**ST13 (ST13 Hsp70 interacting protein), Equus caballus**

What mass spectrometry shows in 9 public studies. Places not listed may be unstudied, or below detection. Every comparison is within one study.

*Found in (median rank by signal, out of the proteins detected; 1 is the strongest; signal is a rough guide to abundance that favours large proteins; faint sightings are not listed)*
• articular cartilage  rank 170 of 3000 (1 study)
• endometrium  rank 170 of 2000 (1 study)
• deep digital flexor tendon  rank 310 of 3900 (1 study)
• superficial digital flexor tendon  rank 340 of 4600 (1 study)
• common digital extensor tendon  rank 330 of 3800 (1 study)
• right ventricle  rank 370 of 4600 (1 study)
• right atrium  rank 410 of 3900 (2 studies, 320 to 490)
• left ventricle  rank 430 of 3600 (2 studies, 370 to 490)
• dental pulp  rank 230 of 880 (1 study)
• left atrium  rank 460 of 3100 (3 studies, 350 to 510)
• yolk sac fluid  rank 230 of 660 (1 study)
• myofibroblasts  rank 550 of 3200 (1 study)